PTS system fructose-specific EIIABC component (fruA), Bacillus subtilis

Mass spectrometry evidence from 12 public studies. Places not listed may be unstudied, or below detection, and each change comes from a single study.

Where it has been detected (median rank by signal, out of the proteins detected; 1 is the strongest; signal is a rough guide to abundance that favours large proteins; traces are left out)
  spores — no. 290 of 1500 (2 studies, 250 to 330)
  cultured cells — no. 540 of 1700 (8 studies, middle half 500 to 570)
  pellicle biofilm — no. 770 of 2500 (1 study)
  spores and germinating cells — no. 730 of 1500 (1 study)

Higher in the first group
  transition phase vs late exponential phase, (p)ppGpp0 ymcA double mutant, in Bacillus subtilis 168 cells grown in LB: 1.5x (n=4)
  ymcA deletion vs wild type, late exponential phase, in Bacillus subtilis 168 cells grown in LB: 1.6x (n=4)

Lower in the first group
  75 g/L surfactin (10 min) vs untreated, in Bacillus subtilis strain 168 (KM0) cells grown in mineral salt medium: 1.6x (n=3)
  3% ethanol (60 min) vs untreated, in stressosome deletion strain, in Bacillus subtilis PY79 cells with clean deletion of rsbRA-rsbS and all other stressosome components: 1.7x (n=3)
  3% ethanol (60 min) vs untreated, in rsbRA/rsbS stop-codon strain, in Bacillus subtilis PY79 cells with stop codons in rsbRA and rsbS and deletion of other stressosome components: 1.8x (n=3)